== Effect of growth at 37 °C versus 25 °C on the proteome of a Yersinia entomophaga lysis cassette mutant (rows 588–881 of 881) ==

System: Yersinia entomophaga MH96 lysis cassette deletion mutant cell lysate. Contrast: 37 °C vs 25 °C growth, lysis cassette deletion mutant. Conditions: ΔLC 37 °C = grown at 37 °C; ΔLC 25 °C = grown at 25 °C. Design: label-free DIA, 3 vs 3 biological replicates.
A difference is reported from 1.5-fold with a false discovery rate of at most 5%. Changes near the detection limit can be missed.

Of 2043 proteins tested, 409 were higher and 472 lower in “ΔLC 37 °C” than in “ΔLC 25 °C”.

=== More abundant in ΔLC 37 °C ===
tqsA: 1.8×, 3/3 agree, q=0.004; PL78_07625: 1.8×, 3/3 agree, q=0.02; PL78_06220: 1.8×, 3/3 agree, q=0.02; mtnD: 1.8×, 3/3 agree, q=0.03; PL78_18635: 1.8×, 3/3 agree, q=0.0004; mtnB: 1.8×, 3/3 agree, q=0.002; PL78_10405: 1.8×, 3/3 agree, q=0.0009; cls: 1.8×, 3/3 agree, q=0.004; hisD: 1.8×, 3/3 agree, q=0.0006; PL78_16850: 1.8×, 3/3 agree, q=0.001.
def: 1.8×, 3/3 agree, q=0.05; PL78_10480: 1.8×, 3/3 agree, q=0.001; PL78_14925: 1.8×, 3/3 agree, q=0.03; ftsX: 1.8×, 3/3 agree, q=0.02; PL78_19010: 1.8×, 3/3 agree, q=0.001; glpK: 1.8×, 3/3 agree, q=0.001; tbpA: 1.8×, 3/3 agree, q=0.002; PL78_05855: 1.8×, 3/3 agree, q=0.002; PL78_02370: 1.8×, 3/3 agree, q=0.05; PL78_01515: 1.8×, 3/3 agree, q=0.03.
PL78_11080: 1.7×, 3/3 agree, q=0.0003; tolR: 1.7×, 3/3 agree, q=0.0009; fhs: 1.7×, 3/3 agree, q=0.0003; PL78_05970: 1.7×, 3/3 agree, q=0.0001; gabD: 1.7×, 3/3 agree, q=0.01; purL: 1.7×, 3/3 agree, q=0.0005; glnA: 1.7×, 3/3 agree, q=0.005; PL78_06480: 1.7×, 3/3 agree, q=0.01; PL78_11500: 1.7×, 3/3 agree, q=0.008; cysS: 1.7×, 3/3 agree, q=0.001.
PL78_01775: 1.7×, 3/3 agree, q=0.0005; PL78_04495: 1.7×, 3/3 agree, q=0.002; PL78_08865: 1.7×, 3/3 agree, q=0.03; minC: 1.7×, 3/3 agree, q=0.001; selD: 1.7×, 3/3 agree, q=0.0004; purD: 1.7×, 3/3 agree, q=0.0005; PL78_09980: 1.7×, 3/3 agree, q=0.007; PL78_14640: 1.7×, 3/3 agree, q=0.02; grcA: 1.7×, 3/3 agree, q=0.0009; PL78_03715: 1.7×, 3/3 agree, q=0.004.
PL78_01400: 1.7×, 3/3 agree, q=0.001; PL78_14715: 1.7×, 3/3 agree, q=0.01; atpC: 1.7×, 3/3 agree, q=0.0006; gpmA: 1.7×, 3/3 agree, q=0.04; PL78_02430: 1.7×, 3/3 agree, q=0.008; PL78_07230: 1.7×, 3/3 agree, q=0.03; PL78_01340: 1.7×, 3/3 agree, q=0.04; PL78_07450: 1.7×, 3/3 agree, q=0.0003; PL78_13670: 1.7×, 3/3 agree, q=0.02; PL78_15640: 1.7×, 3/3 agree, q=0.02.
PL78_00990: 1.7×, 3/3 agree, q=0.02; pyrE: 1.7×, 3/3 agree, q=0.001; PL78_18675: 1.7×, 3/3 agree, q=0.008; recR: 1.7×, 3/3 agree, q=0.02; rnk: 1.7×, 3/3 agree, q=0.04; ppk: 1.7×, 3/3 agree, q=0.0006; PL78_01610: 1.7×, 3/3 agree, q=0.0007; PL78_16835: 1.7×, 3/3 agree, q=0.002; dapE: 1.7×, 3/3 agree, q=0.003; PL78_16155: 1.7×, 3/3 agree, q=0.04.
pyrI: 1.6×, 3/3 agree, q=0.002; PL78_08125: 1.6×, 3/3 agree, q=0.0007; dxr: 1.6×, 3/3 agree, q=0.002; PL78_08205: 1.6×, 3/3 agree, q=0.02; PL78_00485: 1.6×, 3/3 agree, q=0.03; PL78_15635: 1.6×, 3/3 agree, q=0.003; PL78_08555: 1.6×, 3/3 agree, q=0.003; PL78_10495: 1.6×, 3/3 agree, q=0.009; PL78_07225: 1.6×, 3/3 agree, q=0.008; lpxM: 1.6×, 3/3 agree, q=0.005.
gcvP: 1.6×, 3/3 agree, q=0.002; tuf: 1.6×, 3/3 agree, q=0.005; PL78_14180: 1.6×, 3/3 agree, q=0.009; bioH: 1.6×, 3/3 agree, q=0.005; PL78_17815: 1.6×, 3/3 agree, q=0.006; PL78_04485: 1.6×, 3/3 agree, q=0.001; poxB: 1.6×, 3/3 agree, q=0.003; PL78_02800: 1.6×, 3/3 agree, q=0.0007; rpe: 1.6×, 3/3 agree, q=0.001; PL78_02440: 1.6×, 3/3 agree, q=0.01.
purC: 1.6×, 3/3 agree, q=0.003; frr: 1.6×, 3/3 agree, q=0.002; PL78_01770: 1.6×, 3/3 agree, q=0.005; PL78_07710: 1.6×, 3/3 agree, q=0.002; PL78_01935: 1.6×, 3/3 agree, q=0.007; PL78_10825: 1.6×, 3/3 agree, q=0.03; PL78_01330: 1.6×, 3/3 agree, q=0.001; PL78_07040: 1.6×, 3/3 agree, q=0.0008; PL78_02210: 1.6×, 3/3 agree, q=0.002; PL78_12945: 1.6×, 3/3 agree, q=0.001.
PL78_17515: 1.6×, 3/3 agree, q=0.0009; PL78_01750: 1.6×, 3/3 agree, q=0.02; fumC: 1.6×, 3/3 agree, q=0.0003; cysQ: 1.6×, 3/3 agree, q=0.002; glmU: 1.6×, 3/3 agree, q=0.0009; bcp: 1.6×, 3/3 agree, q=0.001; cdh: 1.6×, 3/3 agree, q=0.002; queG: 1.6×, 3/3 agree, q=0.04; PL78_18705: 1.6×, 3/3 agree, q=0.03; znuA: 1.6×, 3/3 agree, q=0.02.
PL78_16870: 1.6×, 3/3 agree, q=0.006; PL78_09850: 1.6×, 3/3 agree, q=0.01; kefC: 1.6×, 3/3 agree, q=0.002; PL78_12925: 1.6×, 3/3 agree, q=0.004; PL78_01205: 1.5×, 3/3 agree, q=0.0005; rlpA: 1.5×, 3/3 agree, q=0.002; PL78_18670: 1.5×, 3/3 agree, q=0.01; ribD: 1.5×, 3/3 agree, q=0.001; PL78_14470: 1.5×, 3/3 agree, q=0.02; PL78_10960: 1.5×, 3/3 agree, q=0.004.
PL78_09345: 1.5×, 3/3 agree, q=0.02; PL78_10290: 1.5×, 3/3 agree, q=0.03; PL78_15585: 1.5×, 3/3 agree, q=0.003; PL78_14085: 1.5×, 3/3 agree, q=0.03; dpiA: 1.5×, 3/3 agree, q=0.01; speD: 1.5×, 3/3 agree, q=0.003; tdh: 1.5×, 3/3 agree, q=0.002; PL78_04630: 1.5×, 3/3 agree, q=0.003; PL78_12655: 1.5×, 3/3 agree, q=0.02; PL78_00425: 1.5×, 3/3 agree, q=0.001.
udk: 1.5×, 3/3 agree, q=0.006; gshB: 1.5×, 3/3 agree, q=0.02; tyrA: 1.5×, 3/3 agree, q=0.003; galK: 1.5×, 3/3 agree, q=0.02; PL78_16380: 1.5×, 3/3 agree, q=0.02; nqrC: 1.5×, 3/3 agree, q=0.002; PL78_07515: 1.5×, 3/3 agree, q=0.01; gpmB: 1.5×, 3/3 agree, q=0.005; asnA: 1.5×, 3/3 agree, q=0.01; PL78_16025: 1.5×, 3/3 agree, q=0.001.

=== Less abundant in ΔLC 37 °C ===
ksgA: 2.2×, 3/3 agree, q=0.002; rapA: 2.2×, 3/3 agree, q=0.0001; aqpZ: 2.2×, 3/3 agree, q=0.02; fadB: 2.2×, 3/3 agree, q=0.0005; PL78_04665: 2.2×, 3/3 agree, q=0.0007; menF: 2.2×, 3/3 agree, q=0.001; rpsB: 2.2×, 3/3 agree, q=6e-05; lpxK: 2.2×, 2/2 agree, q=0.009; PL78_02655: 2.2×, 3/3 agree, q=0.002; rluD: 2.2×, 3/3 agree, q=0.0006; tpx: 2.2×, 3/3 agree, q=0.0001; PL78_02985: 2.2×, 3/3 agree, q=0.03.
mreB: 2.1×, 3/3 agree, q=0.0003; PL78_00015: 2.1×, 3/3 agree, q=0.0004; PL78_09485: 2.1×, 3/3 agree, q=0.0009; PL78_16625: 2.1×, 3/3 agree, q=0.0003; PL78_08525: 2.1×, 3/3 agree, q=0.0006; rplJ: 2.1×, 3/3 agree, q=0.007; PL78_11560: 2.1×, 3/3 agree, q=0.04; metL: 2.1×, 3/3 agree, q=8e-05; PL78_13445: 2.1×, 3/3 agree, q=0.0004; fadE: 2.1×, 3/3 agree, q=0.001; zntB: 2.1×, 3/3 agree, q=0.0007; proQ: 2.1×, 3/3 agree, q=0.0003.
murA: 2.1×, 3/3 agree, q=6e-05; PL78_17425: 2.1×, 2/2 agree, q=0.04; PL78_10530: 2.1×, 3/3 agree, q=0.008; PL78_17215: 2.1×, 3/3 agree, q=0.0003; mazG: 2.1×, 3/3 agree, q=0.002; PL78_05405: 2.1×, 3/3 agree, q=0.002; rlmL: 2.1×, 3/3 agree, q=0.001; PL78_05195: 2.1×, 3/3 agree, q=0.0003; PL78_04825: 2.1×, 3/3 agree, q=4e-05; sthA: 2.1×, 3/3 agree, q=0.001; ffh: 2×, 3/3 agree, q=0.002; rpsL: 2×, 3/3 agree, q=0.03.
PL78_04685: 2×, 3/3 agree, q=8e-05; rpmE: 2×, 2/2 agree, q=0.005; PL78_16540: 2×, 3/3 agree, q=0.0005; PL78_07480: 2×, 3/3 agree, q=0.0006; rpsA: 2×, 3/3 agree, q=0.0003; glnP: 2×, 3/3 agree, q=0.03; gyrB: 2×, 3/3 agree, q=8e-05; PL78_15945: 2×, 3/3 agree, q=0.0001; rimP: 2×, 3/3 agree, q=0.002; pcnB: 2×, 3/3 agree, q=0.0001; PL78_13660: 2×, 3/3 agree, q=0.0003; PL78_18555: 2×, 3/3 agree, q=0.0003.
PL78_15630: 2×, 3/3 agree, q=0.0008; murB: 2×, 3/3 agree, q=0.002; PL78_01825: 2×, 3/3 agree, q=0.01; PL78_04870: 2×, 3/3 agree, q=0.0005; tig: 2×, 3/3 agree, q=9e-05; PL78_01865: 2×, 3/3 agree, q=0.0004; rsmJ: 2×, 3/3 agree, q=0.002; rcsF: 1.9×, 3/3 agree, q=0.0004; PL78_07095: 1.9×, 3/3 agree, q=0.008; PL78_02815: 1.9×, 3/3 agree, q=0.0009; PL78_04535: 1.9×, 3/3 agree, q=0.0004; PL78_15375: 1.9×, 3/3 agree, q=0.001.
PL78_02500: 1.9×, 3/3 agree, q=0.0006; PL78_01375: 1.9×, 3/3 agree, q=0.007; PL78_14040: 1.9×, 3/3 agree, q=0.01; PL78_02565: 1.9×, 3/3 agree, q=0.002; gppA: 1.9×, 3/3 agree, q=0.0002; btuB: 1.9×, 3/3 agree, q=0.0001; PL78_05900: 1.9×, 3/3 agree, q=0.01; topA: 1.9×, 3/3 agree, q=0.0006; PL78_11420: 1.9×, 3/3 agree, q=0.0005; holA: 1.9×, 3/3 agree, q=0.02; PL78_16800: 1.9×, 3/3 agree, q=0.0008; pmbA: 1.9×, 3/3 agree, q=0.0003.
rplK: 1.9×, 3/3 agree, q=0.0004; PL78_10740: 1.9×, 3/3 agree, q=0.001; msrA: 1.9×, 3/3 agree, q=0.002; PL78_03685: 1.8×, 3/3 agree, q=0.04; PL78_14135: 1.8×, 3/3 agree, q=0.0002; bamD: 1.8×, 3/3 agree, q=0.01; rlmB: 1.8×, 3/3 agree, q=0.0002; PL78_17875: 1.8×, 3/3 agree, q=0.008; PL78_11470: 1.8×, 3/3 agree, q=0.0005; PL78_10570: 1.8×, 3/3 agree, q=0.0003; hfq: 1.8×, 3/3 agree, q=0.03; PL78_14090: 1.8×, 3/3 agree, q=0.002.
mukB: 1.8×, 3/3 agree, q=0.0003; PL78_03260: 1.8×, 3/3 agree, q=0.03; dnaJ (Chaperone protein DnaJ): 1.8×, 3/3 agree, q=0.0004; azoR: 1.8×, 3/3 agree, q=0.003; prmB: 1.8×, 3/3 agree, q=0.03; PL78_04365: 1.8×, 3/3 agree, q=0.003; PL78_15625: 1.8×, 3/3 agree, q=0.001; PL78_13485: 1.8×, 3/3 agree, q=0.03; lpxB: 1.8×, 3/3 agree, q=0.02; xni: 1.8×, 3/3 agree, q=0.04; PL78_05870: 1.8×, 3/3 agree, q=0.0002; ghrA: 1.8×, 3/3 agree, q=0.0006.
hmp: 1.8×, 3/3 agree, q=0.04; ubiC: 1.8×, 3/3 agree, q=0.007; mltA: 1.7×, 3/3 agree, q=0.03; nanT: 1.7×, 3/3 agree, q=0.002; PL78_17375: 1.7×, 3/3 agree, q=0.001; PL78_18695: 1.7×, 3/3 agree, q=0.01; PL78_11485: 1.7×, 3/3 agree, q=0.001; lpxC: 1.7×, 3/3 agree, q=0.0004; rcsB: 1.7×, 3/3 agree, q=0.009; PL78_05840: 1.7×, 3/3 agree, q=0.0005; fabR: 1.7×, 3/3 agree, q=0.002; glnS: 1.7×, 3/3 agree, q=0.0005.
PL78_10725: 1.7×, 3/3 agree, q=0.004; sucD: 1.7×, 3/3 agree, q=0.0005; rplL: 1.7×, 3/3 agree, q=0.02; mukF: 1.7×, 3/3 agree, q=0.002; PL78_02070: 1.7×, 3/3 agree, q=0.002; PL78_09475: 1.7×, 3/3 agree, q=0.02; thrA: 1.7×, 3/3 agree, q=0.001; PL78_10470: 1.7×, 3/3 agree, q=0.04; PL78_06500: 1.7×, 3/3 agree, q=0.02; rplA: 1.7×, 3/3 agree, q=0.0006; PL78_03290: 1.7×, 3/3 agree, q=0.001; hflB: 1.7×, 3/3 agree, q=0.0007.
PL78_09130: 1.6×, 3/3 agree, q=0.03; PL78_13435: 1.6×, 3/3 agree, q=0.001; PL78_14140: 1.6×, 3/3 agree, q=0.03; deaD: 1.6×, 3/3 agree, q=0.002; PL78_09510: 1.6×, 3/3 agree, q=0.003; PL78_00810: 1.6×, 3/3 agree, q=0.0006; erpA: 1.6×, 3/3 agree, q=0.002; PL78_15235: 1.6×, 3/3 agree, q=0.04; rph: 1.6×, 3/3 agree, q=0.001; aguA: 1.6×, 3/3 agree, q=0.0005; rpoD: 1.6×, 3/3 agree, q=0.0004; PL78_10930: 1.6×, 3/3 agree, q=0.002.
infB: 1.6×, 3/3 agree, q=0.0009; kdpA: 1.6×, 3/3 agree, q=0.006; PL78_08350: 1.6×, 3/3 agree, q=0.02; tuB (Elongation factor Tu): 1.6×, 3/3 agree, q=0.0009; dnaA: 1.6×, 3/3 agree, q=0.008; nudE: 1.6×, 3/3 agree, q=0.02; PL78_13540: 1.6×, 3/3 agree, q=0.006; mukE: 1.6×, 3/3 agree, q=0.006; tmk: 1.6×, 3/3 agree, q=0.01; fruK: 1.6×, 3/3 agree, q=0.003; nusB: 1.6×, 3/3 agree, q=0.005; PL78_16030: 1.6×, 3/3 agree, q=0.01.
PL78_04155: 1.5×, 3/3 agree, q=0.002; arnA: 1.5×, 3/3 agree, q=0.0007; hda: 1.5×, 3/3 agree, q=0.04; murF: 1.5×, 3/3 agree, q=0.002; sucC: 1.5×, 3/3 agree, q=0.002; PL78_17505: 1.5×, 3/3 agree, q=0.003; relA: 1.5×, 3/3 agree, q=0.002; PL78_11730: 1.5×, 3/3 agree, q=0.04; PL78_05365: 1.5×, 3/3 agree, q=0.03; iscS: 1.5×, 3/3 agree, q=0.001; cobB: 1.5×, 3/3 agree, q=0.05; mnmA: 1.5×, 3/3 agree, q=0.002.
fusA: 1.5×, 3/3 agree, q=0.003; PL78_11540: 1.5×, 3/3 agree, q=0.002; cmoM: 1.5×, 3/3 agree, q=0.03; PL78_14270: 1.5×, 3/3 agree, q=0.03; lolD: 1.5×, 3/3 agree, q=0.03; PL78_03965: 1.5×, 2/2 agree, q=0.05; PL78_07875: 1.5×, 3/3 agree, q=0.008; lamB: 1.5×, 3/3 agree, q=0.003.